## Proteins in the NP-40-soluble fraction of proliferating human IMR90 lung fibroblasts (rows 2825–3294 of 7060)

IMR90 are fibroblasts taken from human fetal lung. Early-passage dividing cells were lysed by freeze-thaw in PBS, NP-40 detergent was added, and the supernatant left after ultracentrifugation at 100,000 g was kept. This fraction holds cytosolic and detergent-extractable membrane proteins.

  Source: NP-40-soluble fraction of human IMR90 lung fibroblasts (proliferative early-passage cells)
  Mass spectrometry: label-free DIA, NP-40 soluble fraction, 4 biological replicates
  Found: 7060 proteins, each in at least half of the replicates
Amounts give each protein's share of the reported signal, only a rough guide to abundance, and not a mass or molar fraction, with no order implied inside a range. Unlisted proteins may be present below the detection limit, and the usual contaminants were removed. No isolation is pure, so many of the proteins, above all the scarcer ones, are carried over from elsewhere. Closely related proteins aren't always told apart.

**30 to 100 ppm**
AAAS: usual location: nucleus and nuclear pore complex; AAR2; ABR; ACADSB: usual location: mitochondrion; ACAN: usual location: secreted and extracellular space; ACE: usual location: cell membrane and cytoplasm; ACSF2: usual location: mitochondrion; ACSF3: usual location: mitochondrion; ACSL1: usual location: mitochondrion and peroxisome; ACSL3: usual location: mitochondrion and peroxisome.
ACSS2: usual location: cytoplasm and cytosol; ACYP2; ADCY3: usual location: cell membrane and cytoplasm; AFG3L2: usual location: mitochondrion; AGPS: usual location: peroxisome; AGRN: usual location: secreted and extracellular space; AIDA; AKT1: usual location: cytoplasm and nucleus; ALG11: usual location: endoplasmic reticulum; ALG5: usual location: endoplasmic reticulum.
ALG6: usual location: endoplasmic reticulum; AMFR: usual location: endoplasmic reticulum; AMIGO2: usual location: cell membrane and nucleus; AMMECR1L; ANAPC10; ANAPC2; ANO6: usual location: cell membrane; AP1S1: usual location: Golgi and cytoplasmic vesicle membrane; APLP2: usual location: cell membrane and nucleus; ARHGAP18: usual location: cytoplasm.
ARMC1: usual location: cytoplasm and mitochondrion; ASMTL; ASPSCR1: usual location: endomembrane system and endoplasmic reticulum; ATG13: usual location: cytoplasm and cytosol; ATG5: usual location: cytoplasm and preautophagosomal structure membrane; ATG7: usual location: cytoplasm and preautophagosomal structure; ATG9A: usual location: preautophagosomal structure membrane and cytoplasmic vesicle; ATP2C1: usual location: Golgi; ATP5MJ: usual location: mitochondrion; ATP6V0A2: usual location: cell membrane and endosome membrane.
ATP6V1F: usual location: cytoplasmic vesicle and secretory vesicle; ATP6V1H: usual location: cytoplasmic vesicle and clathrin-coated vesicle membrane; ATXN2L: usual location: membrane and cytoplasm; AVL9: usual location: recycling endosome and membrane; BABAM2: usual location: cytoplasm and nucleus; BAG3: usual location: nucleus and cytoplasm; BAK1: usual location: mitochondrion; BCAM: usual location: cell membrane; BCAR3: usual location: cytoplasm and cell junction; BCAT2: usual location: mitochondrion.
BICD2: usual location: Golgi and cytoplasm; BIN1: usual location: nucleus and cytoplasm; BIN3: usual location: cytoplasm and cytoskeleton; BLOC1S3: usual location: cytoplasm; BOP1: usual location: nucleus and nucleolus; BRD9: usual location: nucleus; CASP1: usual location: cytoplasm and cell membrane; CASP6: usual location: cytoplasm and nucleus; CASTOR1: usual location: cytoplasm and cytosol; CBS: usual location: cytoplasm and nucleus.
CCDC51: usual location: mitochondrion; CDC42EP1: usual location: endomembrane system and cytoplasm; CDC42EP4: usual location: endomembrane system and cytoplasm; CDC73: usual location: nucleus; CDH6: usual location: cell membrane; CELF1: usual location: nucleus and cytoplasm; CEMIP2: usual location: cell membrane; CEP170: usual location: cytoplasm and cytoskeleton; CEP97: usual location: cytoplasm and cytoskeleton; CHAC2: usual location: cytoplasm and cytosol.
CIAO1: usual location: cytoplasm; CIAO2A: usual location: cytoplasm; CLCC1; CLP1: usual location: nucleus; CLPTM1L: usual location: endoplasmic reticulum; CMTR1: usual location: nucleus; CNPY4: usual location: secreted; COA7: usual location: mitochondrion; COG6: usual location: Golgi; COMMD10: usual location: cytoplasm and nucleus.
COMMD4: usual location: cytoplasm and nucleus; COX7C: usual location: mitochondrion; CPNE7: usual location: cytoplasm and nucleus; CPQ: usual location: endoplasmic reticulum and Golgi; CSNK1E: usual location: cytoplasm and nucleus; CST3: usual location: secreted; CSTF3: usual location: nucleus; CTDNEP1: usual location: endoplasmic reticulum and nucleus; CTIF: usual location: cytoplasm and perinuclear region; CUL3: usual location: nucleus and Golgi.
CYP20A1: usual location: membrane; CYSTM1: usual location: membrane; DBR1: usual location: nucleus; DBT: usual location: mitochondrion; DCAF7: usual location: cytoplasm and nucleus; DDRGK1: usual location: endoplasmic reticulum; DESI2: usual location: cytoplasm; DHCR24: usual location: endoplasmic reticulum and Golgi; DHRSX: usual location: lipid droplet and secreted; DMAC1: usual location: mitochondrion.
DNAJB2: usual location: cytoplasm and nucleus; DNAJB6: usual location: cytoplasm and perinuclear region; DNAJC11: usual location: mitochondrion; DNAJC13: usual location: early endosome and early endosome membrane; DNAJC17: usual location: cytoplasm and nucleus; DNAJC19: usual location: mitochondrion; DOHH; DR1: usual location: nucleus; DYM: usual location: cytoplasm and Golgi; EDEM3: usual location: endoplasmic reticulum.
EDNRA: usual location: cell membrane; EEA1: usual location: cytoplasm and early endosome membrane; EIF1AD: usual location: nucleus; EIF2AK4: usual location: cytoplasm; EIF2B3: usual location: cytoplasm and cytosol; ELAC2: usual location: mitochondrion and nucleus; EMC3: usual location: endoplasmic reticulum; EMC8: usual location: endoplasmic reticulum; ENO3: usual location: cytoplasm; EPB41L2: usual location: cytoplasm and cytoskeleton.
EPB41L3: usual location: cytoplasm and cytoskeleton; EPHB4: usual location: cell membrane; EPS15: usual location: cytoplasm and cell membrane; EPS15L1: usual location: cell membrane and nucleus; EPS8: usual location: cytoplasm and cell cortex; ERLEC1: usual location: endoplasmic reticulum; EXOC5: usual location: cytoplasm and midbody; EXOSC1: usual location: nucleus and nucleolus; FADS3: usual location: endoplasmic reticulum; FAM114A2.
FAM118B: usual location: nucleus and cajal body; FAM168A; FAM20B: usual location: Golgi; FBL: usual location: nucleus and nucleolus; FBLN1: usual location: secreted and extracellular space; FBXO22: usual location: cytoplasm and nucleus; FBXO30; FBXO33; FCGRT: usual location: cell membrane and endosome membrane; FHIP2A.
FIBP: usual location: nucleus and endomembrane system; FLYWCH2; FMR1: usual location: cytoplasm and cytoplasmic ribonucleoprotein granule; FNIP1: usual location: lysosome and cytoplasm; FOSL1: usual location: nucleus; FUCA2: usual location: secreted; FXN: usual location: mitochondrion and cytoplasm; FZD1: usual location: cell membrane; GALNT5: usual location: Golgi; GGA1: usual location: Golgi and endosome membrane.
GGCX: usual location: endoplasmic reticulum; GID4; GINS1: usual location: nucleus and chromosome; GINS4: usual location: nucleus and chromosome; GJA1: usual location: cell membrane and cell junction; GNA12: usual location: cell membrane and lateral cell membrane; GNAI3: usual location: cytoplasm and cell membrane; GNPAT: usual location: peroxisome; GOLGA5: usual location: Golgi; GOLIM4: usual location: Golgi and endosome membrane.
GORAB: usual location: cytoplasm and Golgi; GPD1L: usual location: cytoplasm; GPN3; GPR180: usual location: membrane; GRIPAP1: usual location: early endosome membrane and recycling endosome membrane; GRN: usual location: secreted and lysosome; GSTM5: usual location: cytoplasm; GYS1; HABP4: usual location: nucleus and cytoplasm; HCCS: usual location: mitochondrion and membrane.
HDAC2: usual location: nucleus and cytoplasm; HDDC2; HDGFL2: usual location: nucleus and cytoplasm; HDHD2; HEXIM1: usual location: nucleus and cytoplasm; HGH1; HIF1AN: usual location: nucleus and cytoplasm; HMGN2: usual location: nucleus and cytoplasm; HNRNPH2: usual location: nucleus and nucleoplasm; HS1BP3.
HSPA2: usual location: cytoplasm and cytoskeleton; HSPA4L: usual location: cytoplasm and nucleus; HTRA2: usual location: mitochondrion and endoplasmic reticulum; IBA57: usual location: mitochondrion; IKBKG: usual location: cytoplasm and nucleus; INPP5F: usual location: membrane and clathrin-coated pit; INTS6: usual location: nucleus and chromosome; IRAK4: usual location: cytoplasm; IREB2: usual location: cytoplasm; ITGA7: usual location: membrane.
ITGB3: usual location: cell membrane and cell projection; ITGB5: usual location: cell membrane; JMJD8: usual location: endoplasmic reticulum and cytoplasm; KBTBD4; KCT2: usual location: membrane; KCTD21; KDM1A: usual location: nucleus and chromosome; KDM2A: usual location: nucleus and nucleoplasm; KIF11: usual location: cytoplasm and cytoskeleton; KLC1: usual location: cell projection and growth cone.
KYAT3; L3HYPDH; LARP7: usual location: nucleus and nucleoplasm; LDAH: usual location: lipid droplet and endoplasmic reticulum; LPCAT3: usual location: endoplasmic reticulum; LRIG1: usual location: cell membrane; LUM: usual location: secreted and extracellular space; LYPLA2: usual location: cytoplasm; MAIP1: usual location: mitochondrion; MAN2A1: usual location: Golgi.
MAP3K20: usual location: cytoplasm and nucleus; MAPRE3: usual location: cytoplasm and cytoskeleton; MBLAC2: usual location: endoplasmic reticulum and cell membrane; MED20: usual location: nucleus; METTL1: usual location: nucleus; METTL26; MFSD12: usual location: melanosome membrane and lysosome; MFSD8: usual location: endosome membrane and lysosome; MICU1: usual location: mitochondrion; MIX23.
MLEC: usual location: endoplasmic reticulum; MLLT11: usual location: nucleus and cytoplasm; MMGT1: usual location: endoplasmic reticulum and Golgi; MORF4L2: usual location: nucleus; MPI: usual location: cytoplasm; MPP1: usual location: cell membrane and cell projection; MPZL1: usual location: membrane; MRGBP: usual location: nucleus; MRPL30: usual location: mitochondrion; MRPL50: usual location: mitochondrion.
MRPS15: usual location: mitochondrion; MRPS22: usual location: mitochondrion; MRPS25: usual location: mitochondrion; MRPS27: usual location: cytoplasm and mitochondrion; MRPS9: usual location: mitochondrion; MSH6: usual location: nucleus and chromosome; MT-CO3: usual location: mitochondrion; MT-ND2: usual location: mitochondrion; MTR: usual location: cytoplasm; MVB12A: usual location: cytoplasm and nucleus.
MVK: usual location: cytoplasm and peroxisome; MYD88: usual location: cytoplasm and nucleus; MYLK: usual location: cytoplasm and cell projection; MYO1B; MYO6; NAA20: usual location: cytoplasm and nucleus; NAA30: usual location: cytoplasm and nucleus; NAB2: usual location: nucleus; NCAPD2: usual location: nucleus and cytoplasm; NDUFA12: usual location: mitochondrion.
NDUFB9: usual location: mitochondrion; NECTIN3: usual location: cell membrane and postsynaptic cell membrane; NHERF1: usual location: cytoplasm and apical cell membrane; NIBAN1: usual location: cytoplasm and membrane; NIP7: usual location: nucleus and nucleolus; NME6; NOB1: usual location: nucleus; NT5C3A: usual location: cytoplasm and endoplasmic reticulum; NT5DC1; NTAN1: usual location: cytoplasm.
NTPCR; NUDT3: usual location: cytoplasm and nucleus; NUP155: usual location: nucleus and nuclear pore complex; OPA3: usual location: mitochondrion; ORMDL2: usual location: endoplasmic reticulum; OSBPL9: usual location: late endosome membrane and Golgi; OSGEP: usual location: cytoplasm and nucleus; OTULIN: usual location: cytoplasm; PAK1: usual location: cytoplasm and cell junction; PALS2: usual location: membrane.
PARL: usual location: mitochondrion and nucleus; PBXIP1: usual location: cytoplasm and cytoskeleton; PC: usual location: mitochondrion; PCCB: usual location: mitochondrion; PDCL: usual location: cell projection and cilium; PDE6D: usual location: cytoplasm and cytosol; PDK1: usual location: mitochondrion; PDP1: usual location: mitochondrion; PES1: usual location: nucleus and nucleolus; PEX13: usual location: peroxisome.
PGAM5: usual location: mitochondrion; PGK2: usual location: cytoplasm; PGM2L1: usual location: cytoplasm and cytosol; PHF23: usual location: nucleus and cytoplasm; PHLDB1; PIGK: usual location: endoplasmic reticulum; PIGT; PIGU: usual location: endoplasmic reticulum; PIH1D1: usual location: nucleus; PLA2G15: usual location: lysosome and secreted.
PLEKHA2: usual location: cytoplasm and cell membrane; PLIN2: usual location: membrane and lipid droplet; PLRG1: usual location: nucleus; PM20D2; PNPO; POLA2: usual location: nucleus; POP7: usual location: nucleus and nucleolus; PPM1B: usual location: cytoplasm and cytosol; PPP1R12A: usual location: cytoplasm and cytoskeleton; PPP1R14A: usual location: cytoplasm.
PPP2R5E: usual location: cytoplasm; PRKAA1: usual location: cytoplasm and nucleus; PRKACA: usual location: cytoplasm and cell membrane; PRKCI: usual location: cytoplasm and membrane; PRPS2; PRXL2B; PSMB10: usual location: cytoplasm and nucleus; PTBP3; PTCD3: usual location: mitochondrion; PTGR3: usual location: peroxisome.
PTGS1: usual location: microsome membrane and endoplasmic reticulum; PTOV1: usual location: cytoplasm and nucleus; PTPN1: usual location: endoplasmic reticulum; PTPN9: usual location: cytoplasm; PUS1: usual location: mitochondrion and nucleus; PUS7: usual location: nucleus; PXMP2: usual location: peroxisome; QSOX1: usual location: Golgi and secreted; RAB30: usual location: membrane and Golgi; RABEPK: usual location: cytoplasm and endosome membrane.
RABGAP1: usual location: cytoplasm and cytosol; RABL3; RAF1: usual location: cytoplasm and cell membrane; RASA1: usual location: cytoplasm; RAVER1; RBM10: usual location: nucleus; RBMS2: usual location: nucleus; RECK: usual location: cell membrane; REEP4: usual location: endoplasmic reticulum; RETREG2: usual location: endoplasmic reticulum.
RFK: usual location: cytoplasm; RGP1: usual location: cytoplasm and cytosol; RIGI: usual location: cytoplasm and cell projection; RIPK1: usual location: cytoplasm and cell membrane; RIPOR1: usual location: cytoplasm and Golgi; RMND1: usual location: mitochondrion; RNMT: usual location: nucleus; ROCK1: usual location: cytoplasm and cytoskeleton; RPA1: usual location: nucleus and pml body; RPAP3.
RPIA; RPL21: usual location: cytoplasm and cytosol; RPL28: usual location: cytoplasm; RPL35: usual location: cytoplasm; RPP14: usual location: nucleus and nucleolus; RRM2B: usual location: cytoplasm and nucleus; RTF1: usual location: nucleus and nucleoplasm; RUFY1: usual location: early endosome membrane; RWDD1; S100A8: usual location: secreted and cytoplasm.
SAMHD1: usual location: nucleus and chromosome; SAP30BP: usual location: nucleus; SCARA3: usual location: endoplasmic reticulum and Golgi; SEC13: usual location: cytoplasmic vesicle and copii-coated vesicle membrane; SELENOH; SEMA3C: usual location: secreted; SEMA7A: usual location: cell membrane; SEPTIN10: usual location: cytoplasm and cytoskeleton; SERPINE2: usual location: secreted and extracellular space; SERPINF1: usual location: secreted and melanosome.
SGMS1: usual location: Golgi; SH3BP4: usual location: membrane and clathrin-coated pit; SH3BP5L; SH3PXD2B: usual location: cytoplasm and cell projection; SHC1: usual location: cytoplasm and cell junction; SLC25A16: usual location: mitochondrion; SLC25A40: usual location: mitochondrion; SLC2A6: usual location: lysosome; SLC36A1: usual location: cell membrane and apical cell membrane; SLC44A1: usual location: cell membrane and mitochondrion.
SLC4A2: usual location: apical cell membrane and basolateral cell membrane; SLC7A11: usual location: cell membrane and cell projection; SMAGP: usual location: cell membrane and cytoplasmic vesicle membrane; SMIM8: usual location: membrane; SMPD1: usual location: lysosome and lipid droplet; SMYD2: usual location: cytoplasm and cytosol; SMYD5: usual location: cytoplasm; SNRNP40: usual location: nucleus; SNX17: usual location: cytoplasm and early endosome; SORT1: usual location: Golgi and endosome membrane.
SOS1; SOX9: usual location: nucleus; SPHK1: usual location: cytoplasm and nucleus; SPIN1: usual location: nucleus and nucleolus; SPPL2B: usual location: cell membrane and Golgi; SREK1: usual location: nucleus; SRGAP1; SRP68: usual location: cytoplasm and nucleus; SRP72: usual location: cytoplasm and endoplasmic reticulum; SRPK1: usual location: cytoplasm and nucleus.
SRPRA: usual location: endoplasmic reticulum; SRR; SRSF4: usual location: nucleus; SRSF5: usual location: nucleus; STAG1: usual location: nucleus and chromosome; STAU1: usual location: cytoplasm and rough endoplasmic reticulum; STEAP3: usual location: endosome membrane; STK3: usual location: cytoplasm and nucleus; STRN3: usual location: cytoplasm and membrane; STXBP3: usual location: cytoplasm and cytosol.
SWAP70: usual location: cytoplasm and cell membrane; TAF7: usual location: nucleus; TBC1D17: usual location: cytoplasmic vesicle and autophagosome; TBK1: usual location: cytoplasm; TBL2; TBRG4: usual location: mitochondrion; TECPR1: usual location: cytoplasmic vesicle and autophagosome membrane; TECPR2; TFB2M: usual location: mitochondrion; TFE3: usual location: cytoplasm and cytosol.
TGFB1I1: usual location: cell junction and focal adhesion; TGFB2: usual location: secreted and extracellular space; THEM4: usual location: cell membrane and cell projection; THOC6: usual location: nucleus; TIMM17B: usual location: mitochondrion; TIMM44: usual location: mitochondrion; TK2: usual location: mitochondrion; TMEM184B: usual location: membrane; TMEM185B: usual location: membrane; TMEM19: usual location: membrane.
TMEM245: usual location: membrane; TMOD2: usual location: cytoplasm and cytoskeleton; TMTC3: usual location: membrane and endoplasmic reticulum; TNC: usual location: secreted and extracellular space; TNPO2: usual location: cytoplasm and nucleus; TOM1L2; TRAM2: usual location: membrane; TRAPPC12: usual location: endoplasmic reticulum and nucleus; TRIP6: usual location: cytoplasm and cytoskeleton; TRMT1: usual location: mitochondrion and nucleus.
TSFM: usual location: mitochondrion; TSR1: usual location: nucleus and nucleolus; TUBA4A: usual location: cytoplasm and cytoskeleton; TUFT1: usual location: secreted; TUSC3: usual location: endoplasmic reticulum; UAP1L1; UBA7: usual location: cytoplasm and nucleus; UBE2J2: usual location: endoplasmic reticulum; UBE2O: usual location: cytoplasm and nucleus; UBE3A: usual location: cytoplasm and nucleus.
UBE4A: usual location: cytoplasm; UBE4B: usual location: cytoplasm and nucleus; UBXN1: usual location: cytoplasm; UGGT2: usual location: endoplasmic reticulum; UMPS; UQCC1: usual location: mitochondrion and cytoplasmic vesicle; URI1: usual location: nucleus and cytoplasm; USF2: usual location: nucleus; USP39: usual location: nucleus; USP47: usual location: cytoplasm.
UST: usual location: Golgi; VAC14: usual location: endosome membrane and microsome membrane; VKORC1: usual location: endoplasmic reticulum; VMP1: usual location: endoplasmic reticulum and cell membrane; VPS26B: usual location: cytoplasm and membrane; VPS45: usual location: Golgi and endosome membrane; VTI1B: usual location: early endosome membrane and late endosome membrane; WDR12: usual location: nucleus and nucleolus; WDR44: usual location: cytoplasm and cytosol; WDR45B: usual location: preautophagosomal structure and lysosome.
WDR55: usual location: nucleus and nucleolus; YBX3: usual location: cytoplasm and nucleus; YIPF2: usual location: Golgi and late endosome membrane; YIPF6: usual location: Golgi; YPEL5: usual location: nucleus and cytoplasm; YTHDF1: usual location: cytoplasm and p-body; ZDHHC14: usual location: endoplasmic reticulum and Golgi; ZFP36L1: usual location: nucleus and cytoplasm; ZFYVE21: usual location: cell junction and focal adhesion; ZNF629: usual location: nucleus.